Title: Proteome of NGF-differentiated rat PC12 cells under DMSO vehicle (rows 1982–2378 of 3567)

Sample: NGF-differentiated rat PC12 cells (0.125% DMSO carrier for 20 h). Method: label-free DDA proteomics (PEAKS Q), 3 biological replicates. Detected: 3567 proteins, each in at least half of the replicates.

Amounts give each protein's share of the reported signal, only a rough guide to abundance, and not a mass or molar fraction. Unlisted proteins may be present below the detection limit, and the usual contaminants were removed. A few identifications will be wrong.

- Cpz – Carboxypeptidase Z | 56 ppm
- Ppp2r1b – Serine/threonine-protein phosphatase 2A 65 kDa regulatory subunit A beta isoform | 56 ppm
- Poldip3 – DNA polymerase delta-interacting protein 3 | 56 ppm
- Exoc8 – Exocyst complex component 8 | 56 ppm
- Armcx3 – Armadillo repeat-containing X-linked protein 3 | 56 ppm
- Rnase4 – V-ATPase 14 kDa subunit | 56 ppm
- Kdm1a – Lysine-specific histone demethylase | 56 ppm
- Cds2 – Phosphatidate cytidylyltransferase 2 | 56 ppm
- Ier3ip1 – Immediate early response 3-interacting protein 1 | 56 ppm
- L1cam – Neural cell adhesion molecule L1 | 56 ppm
- Sdhc – Succinate dehydrogenase cytochrome b560 subunit, mitochondrial | 56 ppm
- Plxnb2 – Plexin B2 | 56 ppm
- LOC100912534 – DNA-directed RNA polymerases I, II, and III subunit RPABC3 | 56 ppm
- Cdc5l – Cell division cycle 5-like protein | 56 ppm
- Ndufs4 – NADH dehydrogenase [ubiquinone] iron-sulfur protein 4, mitochondrial | 56 ppm
- Scyl1 – N-terminal kinase-like protein | 56 ppm
- Cog1 – Conserved oligomeric Golgi complex subunit 1 | 56 ppm
- Ano10 – Anoctamin | 56 ppm
- Lpcat3 – Lysophospholipid acyltransferase 5 | 56 ppm
- Huwe1 – HECT-type E3 ubiquitin transferase | 56 ppm
- Pqbp1 – Polyglutamine-binding protein 1 | 56 ppm
- Ro60 – Ro60, Y RNA-binding protein | 56 ppm
- Nrdc – Nardilysin | 55 ppm
- Uprt – Uracil phosphoribosyltransferase homolog | 55 ppm
- Rbm15 – RCG28930, isoform CRA_b | 55 ppm
- Hgs – Hepatocyte growth factor-regulated tyrosine kinase substrate | 55 ppm
- Ndufb5 – Complex I-SGDH | 55 ppm
- Ak3 – GTP:AMP phosphotransferase AK3, mitochondrial | 55 ppm
- Pacsin3 – Protein kinase C and casein kinase substrate in neurons 3 | 55 ppm
- Xpo7 – Exportin 7 | 55 ppm
- Rps27l – Small ribosomal subunit protein eS27-like | 55 ppm
- Dnajc5 – DnaJ homolog subfamily C member 5 | 55 ppm
- Ncbp1 – Nuclear cap-binding protein subunit 1 | 55 ppm
- Arih1 – RBR-type E3 ubiquitin transferase | 55 ppm
- Map1lc3b – Microtubule-associated protein 1 light chain 3 beta | 55 ppm
- Npepl1 – Aminopeptidase-like 1 | 55 ppm
- Ccdc93 – Coiled-coil domain-containing protein 93 | 55 ppm
- Nufip2 – Nuclear FMR1-interacting protein 2 | 55 ppm
- Paf1 – RNA polymerase II-associated factor 1 homolog | 55 ppm
- Tcof1 – Treacle ribosome biogenesis factor 1 | 55 ppm
- Ermp1 – Endoplasmic reticulum metallopeptidase 1 | 55 ppm
- Plod3 – Multifunctional procollagen lysine hydroxylase and glycosyltransferase LH3 | 55 ppm
- Hist2h2ab – Histone H2A | 54 ppm
- Myo5b – Unconventional myosin-Vb | 54 ppm
- LOC100911769 – Band 4.1-like protein 1 | 54 ppm
- Agk – Acylglycerol kinase | 54 ppm
- Myh11 – Myosin-11 | 54 ppm
- Stk24 – Serine/threonine-protein kinase 24 | 54 ppm
- Coa3 – Cytochrome c oxidase assembly factor 3 | 54 ppm
- Synj2bp – Synaptojanin-2-binding protein | 54 ppm
- Plrg1 – Pleiotropic regulator 1 | 54 ppm
- Ybx2 – Y box-binding protein 2 | 54 ppm
- Mrpl11 – Large ribosomal subunit protein uL11m | 54 ppm
- Commd3 – COMM domain-containing protein 3 | 54 ppm
- Sez6l2 – RCG40132, isoform CRA_a | 54 ppm
- Ccdc22 – Coiled-coil domain-containing protein 22 | 54 ppm
- Csnk2a2 – Casein kinase 2 alpha 2 | 54 ppm
- Actr10 – ARP10 actin-related protein 10 homolog (S. cerevisiae) | 54 ppm
- Sf3b5 – Splicing factor 3B subunit 5 | 54 ppm
- Son – SON DNA and RNA-binding protein | 54 ppm
- Septin3 – Neuronal-specific septin-3 | 54 ppm
- Aldh5a1 – Succinate-semialdehyde dehydrogenase, mitochondrial | 54 ppm
- Wdr43 – WD repeat-containing protein 43 | 54 ppm
- Fip1l1 – Pre-mRNA 3'-end-processing factor FIP1 | 53 ppm
- Rhob – Rho-related GTP-binding protein RhoB | 53 ppm
- Sart1 – U4/U6.U5 tri-snRNP-associated protein 1 | 53 ppm
- Hdac6 – Histone deacetylase 6 | 53 ppm
- Tsta3 – GDP-4-keto-6-deoxy-D-mannose-3,5-epimerase-4-reductase | 53 ppm
- Atl1 – Atlastin-1 | 53 ppm
- Rtn1 – Reticulon-1 | 53 ppm
- Pex3 – Peroxisomal biogenesis factor 3 | 53 ppm
- Hibadh – 3-hydroxyisobutyrate dehydrogenase, mitochondrial | 53 ppm
- Plcd1 – 1-phosphatidylinositol 4,5-bisphosphate phosphodiesterase delta-1 | 53 ppm
- Anapc5 – Anaphase-promoting complex subunit 5 | 53 ppm
- Uqcrq – Cytochrome b-c1 complex subunit 8 | 53 ppm
- Rwdd4 – RWD domain-containing protein 4 | 53 ppm
- Vps28 – Vacuolar protein sorting-associated protein 28 homolog | 53 ppm
- Copz2 – Coatomer subunit zeta | 53 ppm
- Nup160 – Nucleoporin 160 | 53 ppm
- Dusp3 – Dual specificity protein phosphatase | 53 ppm
- Cd2ap – CD2-associated protein | 53 ppm
- Lypla1 – Acyl-protein thioesterase 1 | 53 ppm
- Acp2 – Lysosomal acid phosphatase | 53 ppm
- Tktl2 – Transketolase-like 2 | 53 ppm
- Gid8 | 53 ppm
- Hnrnph3 – Heterogeneous nuclear ribonucleoprotein H3 (2H9) (Predicted), isoform CRA_c | 53 ppm
- Vamp3 – Vesicle-associated membrane protein 3 | 53 ppm
- Cobll1 – Cordon-bleu WH2 repeat protein-like 1 | 53 ppm
- Ppp4r1 – Serine/threonine-protein phosphatase 4 regulatory subunit 1 | 53 ppm
- Ncam1 – Neural cell adhesion molecule 1 | 53 ppm
- Fermt2 – Fermitin family member 2 | 53 ppm
- Smc1a – Structural maintenance of chromosomes protein 1A | 52 ppm
- Kif1a – Kinesin-like protein KIF1A | 52 ppm
- Ttc37 – Tetratricopeptide repeat domain 37 | 52 ppm
- Gripap1 – GRIP1-associated protein 1 | 52 ppm
- Abcb6 – ATP-binding cassette sub-family B member 6 | 52 ppm
- Smarca4 – SWI/SNF-related matrix-associated actin-dependent regulator of chromatin subfamily A member 4 | 52 ppm
- Prkaa1 – 5'-AMP-activated protein kinase catalytic subunit alpha-1 | 52 ppm
- Cnot2 – CCR4-NOT transcription complex, subunit 2 | 52 ppm
- Cst3 – Cystatin-C | 52 ppm
- Lin7c – Protein lin-7 homolog C | 52 ppm
- Cnn3 – Calponin-3 | 52 ppm
- Cryl1 – Lambda-crystallin homolog | 52 ppm
- Ccar1 – Cell division cycle and apoptosis regulator 1 | 52 ppm
- Pacsin2 – Protein kinase C and casein kinase substrate in neurons 2 protein | 52 ppm
- Bag2 – BAG cochaperone 2 | 52 ppm
- Aaas – Achalasia, adrenocortical insufficiency, alacrimia (Allgrove, triple-A) (Predicted), isoform CRA_a | 52 ppm
- Cul3 – Cullin-3 | 52 ppm
- Pdxp – Chronophin | 52 ppm
- Zranb2 – Zinc finger Ran-binding domain-containing protein 2 | 52 ppm
- Prkcq – Protein kinase C theta type | 52 ppm
- Coro7 – Coronin-7 | 52 ppm
- Ubr4 – E3 ubiquitin-protein ligase UBR4 | 52 ppm
- Myadm – Myeloid-associated differentiation marker | 52 ppm
- Ppp1r2 – Protein phosphatase inhibitor 2 | 52 ppm
- Nectin2 – Nectin cell adhesion molecule 2 | 51 ppm
- Mfap1a – Microfibrillar-associated protein 1A | 51 ppm
- Pabpc4 – Polyadenylate-binding protein | 51 ppm
- Man2b1 – Alpha-mannosidase | 51 ppm
- Naa10 – N(alpha)-acetyltransferase 10, NatA catalytic subunit | 51 ppm
- Pvr – PVR cell adhesion molecule | 51 ppm
- Coro6 – Coronin-6 | 51 ppm
- Preb – Guanine nucleotide-exchange factor SEC12 | 51 ppm
- Dnajc2 – DnaJ homolog subfamily C member 2 | 51 ppm
- Eci3 – Enoyl-CoA delta isomerase 2 | 51 ppm
- Rufy1 – RUN and FYVE domain-containing 1 | 51 ppm
- Uqcr10 – Ubiquinol-cytochrome c reductase, complex III subunit X | 51 ppm
- Wdr82 – WD repeat domain 82 | 51 ppm
- Eif2b5 – Translation initiation factor eIF2B subunit epsilon | 51 ppm
- LOC100911374 – UBX domain-containing protein 7-like | 51 ppm
- Atg3 – Ubiquitin-like-conjugating enzyme ATG3 | 51 ppm
- Pmm1 – Phosphomannomutase | 51 ppm
- Nit1 – Deaminated glutathione amidase | 51 ppm
- Cherp – Calcium homeostasis endoplasmic reticulum protein | 51 ppm
- Ttc9c – Tetratricopeptide repeat protein 9C | 50 ppm
- Irgq – Immunity-related GTPase Q | 50 ppm
- Atp2b4 – Plasma membrane calcium-transporting ATPase 4 | 50 ppm
- Fahd1 – Oxaloacetate tautomerase FAHD1, mitochondrial | 50 ppm
- Pdcl3 – Phosducin-like protein 3 | 50 ppm
- Washc4 – WASH complex subunit 4 | 50 ppm
- Ndufb9 – Complex I-B22 | 50 ppm
- Acot9 – Acyl-CoA thioesterase 9 | 50 ppm
- Opa1 – Dynamin-like GTPase OPA1, mitochondrial | 50 ppm
- Nacc1 – Nucleus accumbens-associated protein 1 | 50 ppm
- Sv2a – Synaptic vesicle glycoprotein 2A | 50 ppm
- Rabac1 – Prenylated Rab acceptor protein 1 | 50 ppm
- Gmppb – GDP-mannose pyrophosphorylase B | 50 ppm
- Iqgap3 – IQ motif-containing GTPase-activating protein 3 | 50 ppm
- Rsu1 – Ras suppressor protein 1 | 50 ppm
- Snw1 – SNW domain-containing protein 1 | 50 ppm
- Lsm14a – LSM14A mRNA-processing body assembly factor | 50 ppm
- Exosc7 – Exosome component 7 | 50 ppm
- Dnajc10 – DnaJ homolog subfamily C member 10 | 50 ppm
- Fntb – Protein farnesyltransferase subunit beta | 49 ppm
- Lamtor3 – Ragulator complex protein LAMTOR3 | 49 ppm
- Dnaja4 – DnaJ (Hsp40) homolog, subfamily A, member 4 | 49 ppm
- Tmcc3 – Transmembrane and coiled-coil domain family 3 | 49 ppm
- Tmed8 – Transmembrane p24-trafficking protein family member 8 | 49 ppm
- Grhpr – Glyoxylate and hydroxypyruvate reductase | 49 ppm
- Tra2a – Tra2a protein | 49 ppm
- Ctps1 – CTP synthase | 49 ppm
- Rabggtb – Geranylgeranyl transferase type-2 subunit beta | 49 ppm
- Wls – Protein wntless homolog | 49 ppm
- Clic4 – Chloride intracellular channel protein 4 | 49 ppm
- Gpkow – G patch domain and KOW motifs | 49 ppm
- Ipo9 – Importin 9 | 49 ppm
- Rela – Transcription factor p65 | 48 ppm
- Sptlc2 – Serine palmitoyltransferase 2 | 48 ppm
- Snx7 – RCG28719 | 48 ppm
- Rufy3 – Protein RUFY3 | 48 ppm
- Psmg4 – Proteasome assembly chaperone 4 | 48 ppm
- Nhp2 – Ribonucloprotein | 48 ppm
- Pabpc1l – Polyadenylate-binding protein | 48 ppm, seen in 2 of 3
- Rfc4 – Replication factor C (Activator 1) 4 (Predicted), isoform CRA_a | 48 ppm
- Crat – Carnitine O-acetyltransferase | 48 ppm
- Srsf11 – Serine and arginine-rich-splicing factor 11 | 48 ppm
- Fam3c – Protein FAM3C | 48 ppm
- Prrc2a – Protein PRRC2A | 48 ppm
- Acadvl – Very long-chain specific acyl-CoA dehydrogenase, mitochondrial | 48 ppm
- Srp19 – Signal recognition particle 19 | 48 ppm
- Vac14 – Protein VAC14 homolog | 48 ppm
- Sorbs3 – Sorbin and SH3 domain containing 3, isoform CRA_b | 47 ppm
- Cdk5 – Cyclin-dependent kinase 5 | 47 ppm
- Dbt – Dihydrolipoamide acetyltransferase component of pyruvate dehydrogenase complex | 47 ppm
- Hdgfl2 – Hepatoma-derived growth factor-related protein 2 | 47 ppm
- Spryd7 – SPRY domain-containing protein 7 | 47 ppm
- Ppp2cb – Serine/threonine-protein phosphatase 2A catalytic subunit beta isoform | 47 ppm
- Inpp1 – Inositol polyphosphate-1-phosphatase | 47 ppm
- Atp9a – Phospholipid-transporting ATPase | 47 ppm
- Ppp1r14c – Protein phosphatase 1 regulatory subunit 14C | 47 ppm
- Tbl2 – RCG21429, isoform CRA_b | 47 ppm
- Rps6ka3 – Ribosomal protein S6 kinase | 47 ppm
- RGD1311345 – Queuosine salvage protein | 47 ppm
- Ccdc25 – Coiled-coil domain-containing protein 25 | 47 ppm
- Ndrg3 – Protein NDRG3 | 47 ppm
- Tiprl – TIP41-like protein | 47 ppm
- Kif2a – Kinesin-like protein KIF2A | 47 ppm
- Pin4 – Peptidyl-prolyl cis-trans isomerase | 47 ppm
- Babam1 – BRISC and BRCA1-A complex member 1 | 47 ppm
- Vps36 – Vacuolar protein-sorting-associated protein 36 | 47 ppm
- Rhot2 – Mitochondrial Rho GTPase 2 | 47 ppm
- Colgalt1 – Collagen beta(1-O)galactosyltransferase 1 | 47 ppm
- Tia1 – RCG56007, isoform CRA_c | 47 ppm
- Nup205 – Nucleoporin 205 | 47 ppm
- Rab3gap1 – Rab3 GTPase-activating protein catalytic subunit | 47 ppm
- Prpf4 – PRP4 pre-mRNA processing factor 4 homolog (Yeast) | 47 ppm
- Raver1 – Ribonucleoprotein PTB-binding 1 | 47 ppm
- Exosc2 – Ribosomal RNA-processing protein 4 | 47 ppm
- Ap3b1 – AP-3 complex subunit beta | 47 ppm
- Creld2 – Protein disulfide isomerase Creld2 | 47 ppm
- Smarca2 – SWI/SNF-related, matrix-associated, actin-dependent regulator of chromatin, subfamily a, member 2 | 46 ppm
- Stk38 – Serine/threonine kinase 38 | 46 ppm
- Gtf2f1 – General transcription factor IIF subunit 1 | 46 ppm
- Abcc4 – ATP-binding cassette subfamily C member 4 | 46 ppm
- Ppm1f – Protein phosphatase 1F | 46 ppm
- Cr1l – Complement component receptor 1-like protein | 46 ppm
- Cept1 – Choline/ethanolaminephosphotransferase 1 | 46 ppm
- Fbxo22 – F-box protein 22 | 46 ppm
- Herc4 – Probable E3 ubiquitin-protein ligase HERC4 | 46 ppm
- Gucy1b1 – Guanylate cyclase soluble subunit beta-1 | 46 ppm
- Pigs – GPI-anchor transamidase component PIGS | 46 ppm
- Wrnip1 – ATPase WRNIP1 | 46 ppm
- Smndc1 – Survival of motor neuron-related-splicing factor 30 | 46 ppm
- Ensa – Alpha-endosulfine | 46 ppm
- LOC103695172 – Uncharacterized protein | 46 ppm
- Timm23 – Mitochondrial import inner membrane translocase subunit Tim23 | 46 ppm
- Fmr1 – Fragile X messenger ribonucleoprotein 1 | 46 ppm
- Hsdl1 – Inactive hydroxysteroid dehydrogenase-like protein 1 | 45 ppm
- Casc4 – Golgi membrane protein 2 | 45 ppm
- Yme1l1 – ATP-dependent zinc metalloprotease YME1L1 | 45 ppm
- Klc2 – Kinesin light chain | 45 ppm
- March5 – RING-type E3 ubiquitin transferase | 45 ppm
- Adnp – Activity-dependent neuroprotector homeobox protein | 45 ppm
- Gfpt1 – Glutamine--fructose-6-phosphate aminotransferase [isomerizing] 1 | 45 ppm
- Zc3h14 – Zinc finger CCCH domain-containing protein 14 | 45 ppm
- Mfsd10 – Major facilitator superfamily domain-containing 10 | 45 ppm
- Stxbp3 – Syntaxin binding protein 3, isoform CRA_a | 45 ppm
- Nup50 – Nuclear pore complex protein Nup50 | 45 ppm
- Gsta1 – Glutathione S-transferase alpha-1 | 45 ppm
- Ilvbl – 2-hydroxyacyl-CoA lyase 2 | 45 ppm
- Prepl – Prolyl endopeptidase-like | 45 ppm
- Celf5 – CUGBP, Elav-like family member 5 | 45 ppm
- Tor1aip1 – Torsin-1A-interacting protein 1 | 45 ppm
- Scamp5 – Secretory carrier-associated membrane protein 5 | 45 ppm
- Arfgap3 – ADP-ribosylation factor GTPase-activating protein 3 | 45 ppm
- Cnot1 – CCR4-NOT transcription complex, subunit 1 | 45 ppm
- Pcm1 – Pericentriolar material 1 | 45 ppm
- Ap3b2 – AP-3 complex subunit beta | 45 ppm
- LOC100911295 – High-mobility group nucleosome binding domain 1 | 44 ppm
- LOC100909664 – Centrosomal protein 170 | 44 ppm
- Aldh6a1 – Methylmalonate-semialdehyde/malonate-semialdehyde dehydrogenase [acylating], mitochondrial | 44 ppm
- Sms – Spermine synthase | 44 ppm
- Arl2 – ADP-ribosylation factor-like protein 2 | 44 ppm
- RGD1562420 – 60S ribosomal protein L19 | 44 ppm
- Golph3 – Golgi phosphoprotein 3 | 44 ppm
- Nup133 – Nucleoporin 133 | 44 ppm
- Ppp1cc – Serine/threonine-protein phosphatase PP1-gamma catalytic subunit | 44 ppm
- Nrbp1 – Nuclear receptor binding protein | 44 ppm
- Cul5 – Cullin-5 | 44 ppm
- Tex264 – Testis expressed gene 264 homolog (Mouse), isoform CRA_a | 44 ppm
- Arpc1a – Actin-related protein 2/3 complex subunit 1A | 44 ppm
- Smarcb1 – SWI/SNF-related matrix-associated actin-dependent regulator of chromatin subfamily B member 1 | 44 ppm
- Cep192 – Centrosomal protein 192 | 44 ppm
- Pds5b – Sister chromatid cohesion protein PDS5 homolog B | 44 ppm
- Mtdh – Protein LYRIC | 44 ppm
- Acox3 – Peroxisomal acyl-coenzyme A oxidase 3 | 44 ppm
- Pdhx – Ac1164 | 44 ppm
- Zadh2 – Zinc-binding alcohol dehydrogenase, domain-containing 2 | 44 ppm
- Wbp11 – WW domain-binding protein 11 | 44 ppm
- Mtx1 – Metaxin 1 | 44 ppm
- Wdr13 – WD repeat domain 13 | 44 ppm
- Ppp4c – Serine/threonine-protein phosphatase 4 catalytic subunit | 44 ppm
- Spag9 – Sperm-associated antigen 9 | 44 ppm
- Mta1 – Metastasis-associated protein MTA1 | 44 ppm
- Carhsp1 – Calcium-regulated heat stable protein 1 | 44 ppm
- Pam – Peptidylglycine alpha-amidating monooxygenase | 43 ppm
- Hap1 – Huntingtin-associated protein 1 | 43 ppm
- Snx5 – Sorting nexin-5 | 43 ppm
- Stx5 – Syntaxin-5 | 43 ppm
- Degs1 – Sphingolipid delta(4)-desaturase DES1 | 43 ppm
- Arl8a – ADP-ribosylation factor-like GTPase 8A | 43 ppm
- Rab5b – RAB5B, member RAS oncogene family | 43 ppm
- Enoph1 – Enolase-phosphatase E1 | 43 ppm
- Srpk1 – SRSF protein kinase 1 | 43 ppm
- Acsf2 – Medium-chain acyl-CoA ligase ACSF2, mitochondrial | 43 ppm
- Papss1 – 3'-phosphoadenosine-5'-phosphosulfate synthase | 43 ppm
- Pip4p2 – Type 2 phosphatidylinositol 4,5-bisphosphate 4-phosphatase | 43 ppm
- Erlin1 – ER lipid raft-associated 1 | 43 ppm
- Nup85 – Nuclear pore complex protein Nup85 | 43 ppm
- RGD1566085 – Pyridoxal kinase | 43 ppm
- Cyfip1 – Cytoplasmic FMR1-interacting protein | 43 ppm
- Wbp2 – WW domain-binding protein 2 | 43 ppm
- Ikbip – Inhibitor of nuclear factor kappa-B kinase-interacting protein | 43 ppm
- Clpb – Mitochondrial disaggregase | 42 ppm
- Dnph1 – 5-hydroxymethyl-dUMP N-hydrolase | 42 ppm
- Ccdc92 – Coiled-coil domain-containing 92 | 42 ppm
- Ube3c – HECT-type E3 ubiquitin transferase | 42 ppm
- Uck2 – Uridine-cytidine kinase 2 | 42 ppm
- Ap1s1 – AP complex subunit sigma | 42 ppm
- Rap1a – Ras-related protein Rap-1A | 42 ppm
- Fxyd6 – FXYD domain-containing ion transport regulator 6 | 42 ppm
- Glipr2 – GLI pathogenesis-related 2 | 42 ppm
- Kctd14 – Potassium channel tetramerization domain-containing 14 | 42 ppm
- Rad21 – RAD21 cohesin complex component | 42 ppm
- Sec24b – SEC24 homolog B, COPII coat complex component | 42 ppm
- Heatr1 – HEAT repeat-containing protein 1 | 42 ppm
- Gcsh – Glycine cleavage system H protein, mitochondrial | 42 ppm
- Ppig – Peptidyl-prolyl cis-trans isomerase G | 42 ppm
- Timm8b – Mitochondrial import inner membrane translocase subunit Tim8 B | 42 ppm
- Ltn1 – E3 ubiquitin-protein ligase listerin | 42 ppm
- Rfc3 – Replication factor C (Activator 1) 3 | 42 ppm
- Dctpp1 – dCTP pyrophosphatase 1 | 42 ppm
- Atad1 – Outer mitochondrial transmembrane helix translocase | 42 ppm
- Bop1 – Ribosome biogenesis protein BOP1 | 42 ppm
- Kpna1 – Importin subunit alpha-5 | 42 ppm
- Txndc9 – Thioredoxin domain-containing protein 9 | 42 ppm
- Rab31 – Ras-related protein Rab-31 | 42 ppm
- Wdr6 – tRNA (34-2'-O)-methyltransferase regulator WDR6 | 42 ppm
- Dennd10 – DENN domain-containing 10 | 42 ppm
- Mapre3 – Microtubule-associated protein RP/EB family member 3 | 42 ppm
- Rfc2 – Replication factor C subunit 2 | 41 ppm
- Uqcc2 – Ubiquinol-cytochrome-c reductase complex assembly factor 2 | 41 ppm
- Ttc27 – Tetratricopeptide repeat protein 27 | 41 ppm
- Abhd16a – Phosphatidylserine lipase ABHD16A | 41 ppm
- Tcp11l1 – T-complex 11-like 1 | 41 ppm
- Sort1 – Sortilin | 41 ppm
- Cntnap1 – Contactin-associated protein 1 | 41 ppm
- Tprg1l – Tumor protein p63-regulated gene 1-like protein | 41 ppm
- Babam2 – BRISC and BRCA1-A complex member 2 | 41 ppm
- Chmp6 – Charged multivesicular body protein 6 | 41 ppm
- Tubgcp3 – Gamma-tubulin complex component | 41 ppm
- Tmem9b – TMEM9 domain family, member B | 41 ppm
- Yipf3 – Protein YIPF3 | 41 ppm
- Atg9a – Autophagy-related protein 9A | 41 ppm
- Eif2b2 – Translation initiation factor eIF2B subunit beta | 41 ppm
- Ada – Adenosine deaminase | 41 ppm
- Dock7 – Dedicator of cytokinesis 7 | 41 ppm
- Adm – Pro-adrenomedullin | 40 ppm
- Gnb5 – Guanine nucleotide-binding protein subunit beta-5 | 40 ppm
- Mpdu1 – Mannose-P-dolichol utilization defect 1 protein | 40 ppm
- Stard10 – StAR-related lipid transfer domain-containing 10 | 40 ppm
- Prxl2a – Peroxiredoxin-like 2A | 40 ppm
- Mrps9 – Mitochondrial ribosomal protein S9 | 40 ppm
- Uckl1 – Uridine-cytidine kinase | 40 ppm
- LOC108348061 – Glutathione transferase | 40 ppm
- Pak1 – Serine/threonine-protein kinase PAK 1 | 40 ppm
- Hspbp1 – Hsp70-binding protein 1 | 40 ppm
- Psmd10 – 26S proteasome non-ATPase regulatory subunit 10 | 40 ppm
- Stk25 – Serine/threonine kinase 25 | 40 ppm
- RGD1564405 – Similar to mKIAA1321 protein | 40 ppm
- Acsf3 – Acyl-CoA synthetase family member 3 | 40 ppm
- Dtymk – dTMP kinase | 40 ppm
- Ankmy2 – Ankyrin repeat and MYND domain-containing 2 | 40 ppm
- Kifbp – KIF-binding protein | 40 ppm
- Timm17a – Mitochondrial import inner membrane translocase subunit Tim17-A | 40 ppm
- Tial1 – Tia1 cytotoxic granule-associated RNA-binding protein-like 1 | 40 ppm
- Rab22a – RAB22A, member RAS oncogene family | 40 ppm
- Slc39a7 – Zinc transporter SLC39A7 | 40 ppm
- Nup88 – Nuclear pore complex protein Nup88 | 40 ppm
- Plod1 – Procollagen-lysine,2-oxoglutarate 5-dioxygenase 1 | 40 ppm
- Polr2c – Polymerase (RNA) II (DNA directed) polypeptide C, 33kDa | 40 ppm
- Ndufa12 – NADH dehydrogenase [ubiquinone] 1 alpha subcomplex subunit 12 | 40 ppm
- Lsm8 – U6 snRNA-associated Sm-like protein LSm8 | 40 ppm
- Sumf2 – Sulfatase-modifying factor 2 | 40 ppm
- Tfam – Transcription factor A, mitochondrial | 39 ppm
- Zmpste24 – CAAX prenyl protease | 39 ppm
- Top1 – DNA topoisomerase 1 | 39 ppm
- Hsbp1 – Heat shock factor-binding protein 1 | 39 ppm
- Dnajb12 – DnaJ (Hsp40) homolog, subfamily B, member 12 | 39 ppm
- Pkn2 – Serine/threonine-protein kinase N2 | 39 ppm
- Lsm12 – LSM12 homolog | 39 ppm
- Braf – B-Raf proto-oncogene, serine/threonine kinase | 39 ppm
- Rrp12 – Ribosomal RNA-processing 12 homolog | 39 ppm
- Otud6b – Ubiquitinyl hydrolase 1 | 38 ppm
- Stmn2 – Stathmin-2 | 38 ppm
- Rab3gap2 – Rab3 GTPase-activating protein non-catalytic subunit | 38 ppm
- Dohh – Deoxyhypusine hydroxylase | 38 ppm
- Glyr1 – Cytokine-like nuclear factor N-PAC | 38 ppm
- Brcc3 – Lys-63-specific deubiquitinase BRCC36 | 38 ppm
- Pfkfb2 – 6-phosphofructo-2-kinase/fructose-2,6-bisphosphatase 2 | 38 ppm
- Stmn3 – Stathmin-3 | 38 ppm
- Nudt16l1 – Nudix hydrolase 16-like 1 | 38 ppm
- Ppt1 – Palmitoyl-protein thioesterase 1 | 38 ppm
- Myh1 – Myosin heavy chain 2 | 38 ppm
- Bcas2 – Pre-mRNA-splicing factor SPF27 | 38 ppm
- Rprd1b – Regulation of nuclear pre-mRNA domain-containing 1B | 38 ppm
- Ube2e1 – Ubiquitin-conjugating enzyme E2E 1 | 38 ppm
- Pcyox1l – Pcyox1l protein | 38 ppm
- Ptgs1 – Prostaglandin G/H synthase 1 | 38 ppm
- Ercc6l – ERCC excision repair 6-like, spindle assembly checkpoint helicase | 38 ppm
- Tmem115 – Transmembrane protein 115 | 38 ppm
- Lpcat2 – Lysophosphatidylcholine acyltransferase 2 | 38 ppm
- Ecpas – Ecm29 proteasome adaptor and scaffold | 38 ppm
- LOC103694867 – ADP-ribosylation factor-binding protein GGA2-like | 38 ppm
- Rab12 – Ras-related protein Rab-12 | 37 ppm
- Efl1 – Elongation factor-like GTPase 1 | 37 ppm
- Mapk9 – Mitogen-activated protein kinase | 37 ppm